# Homo sapiens SHISA4 (Protein shisa-4)

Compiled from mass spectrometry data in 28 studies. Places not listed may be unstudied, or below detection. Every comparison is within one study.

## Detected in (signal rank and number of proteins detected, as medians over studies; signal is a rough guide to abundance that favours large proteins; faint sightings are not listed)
frontal cortex	#1300 of 5500 (2 studies, 1000 to 1600)
cerebral cortex	#1500 of 5600 (3 studies, 950 to 3100)
temporal cortex	#1700 of 5300 (1 study)
brainstem	#1500 of 4000 (1 study)
white matter	#2000 of 4100 (2 studies, 810 to 3200)
prefrontal cortex	#4700 of 8500 (1 study)
SH-SY5Y cells	#5500 of 8400 (1 study)

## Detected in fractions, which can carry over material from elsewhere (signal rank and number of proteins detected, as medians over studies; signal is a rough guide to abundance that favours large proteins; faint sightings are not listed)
caudate nucleus, extracellular vesicles	#180 of 840 (1 study)
prefrontal cortex, extracellular vesicles	#180 of 820 (1 study)
brain white matter, myelin	#440 of 4600 (1 study)
HIPEC cells, extracellular vesicles	#640 of 2200 (1 study)

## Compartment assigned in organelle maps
plasma membrane	HFFF2 cells, fibroblasts

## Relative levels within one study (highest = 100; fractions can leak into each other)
HCC1569 cells 100, BT-549 cells 99, HCC70 cells 79, HCC1937 cells 53, down to LCC2 cells 11
MDA-MB-157 cells 100, BT-20 cells 53, SUM149PT cells 26, T47D cells 24, down to HCC1143 cells 5
fractions of MDA-MB-231 cells: small extracellular vesicles 100, motile vesicles 59, blebbisomes 53, large extracellular vesicles 25

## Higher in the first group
6 Gy irradiation (48 h) vs untreated, in PBRM1 knockout cells, in human 1BR3-hTERT immortalized fibroblasts: 2× (n=2)
term vs second trimester gestation, in extracellular vesicles isolated from human amniotic fluid: 8.9× (n=6)
serum starvation (0.01% FBS, 1 day) vs complete medium, in proliferative early-passage human IMR90 lung fibroblasts: 1.6× (n=3)
IGF1 supplementation vs none, day 3 of differentiation, in primary human myotubes differentiated in culture from skeletal muscle myoblasts in serum-free medium: 2.1× (n=4)
IGF1 supplementation vs none, day 5 of differentiation, in primary human myotubes differentiated in culture from skeletal muscle myoblasts in serum-free medium: 2.4× (n=4)
IGF1 supplementation vs none, day 7 of differentiation, in primary human myotubes differentiated in culture from skeletal muscle myoblasts in serum-free medium: 2.2× (n=4)
IGF1 supplementation vs none, day 8 of differentiation, in primary human myotubes differentiated in culture from skeletal muscle myoblasts in serum-free medium: 2× (n=4); this study has 2 more such comparisons
aging vs control, in human WI-38 fibroblast cells: 1.9×

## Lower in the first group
adrenocortical tumour vs normal adrenal tissue, in adrenal gland tissue from children: 2× (n=32)
Alzheimer's disease (Braak 4-6) vs non-demented controls (Braak 0-3), in frontal cortex tissue homogenates from human donors: 1.6× (n=30)
5 µM FRB44 vs untreated, in patient-derived GNS166 glioma stem cells cultured as adherent neural stem cell cultures: 1.6× (n=4)
5 µM FRB56 vs untreated, in patient-derived GNS166 glioma stem cells cultured as adherent neural stem cell cultures: 2.3× (n=4)
vaccinia virus infection (18 h) vs mock, in human HFFF-TERT fibroblasts, cell-surface glycoprotein enrichment: 1.9× (n=2)
TNFα and IL-1β stimulation (14 days) vs unstimulated, in small extracellular vesicles from the supernatant of human iPSC-derived astrocytes: 2.8× (n=5)
rosiglitazone vs DMSO (8 days), in in vitro differentiated human SGBS adipocytes: 3× (n=3)
10 µM TBBPA vs DMSO (8 days), in in vitro differentiated human SGBS adipocytes: 2.3× (n=4)
10 µM TBBPS vs DMSO (8 days), in in vitro differentiated human SGBS adipocytes: 2× (n=4)
10 µM TCBPA vs DMSO (8 days), in in vitro differentiated human SGBS adipocytes: 3.1× (n=4)
10 µM TCBPS vs DMSO (8 days), in in vitro differentiated human SGBS adipocytes: 1.7× (n=4)
TBXT-inhibiting DARPin D4 vs control DARPin E3_5, both with non-targeting sgRNA, in human UM-Chor1 chordoma cells expressing Cas9: 1.5× (n=3)

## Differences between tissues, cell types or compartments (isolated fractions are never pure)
isolated cerebral vessels vs bulk cortical tissue, in cortical brain tissue of healthy adult humans: 8.4× lower (n=4)
MoVes vs small EVs, in extracellular vesicles from human MDA-MB-231 breast cancer cells: 1.6× lower (n=3)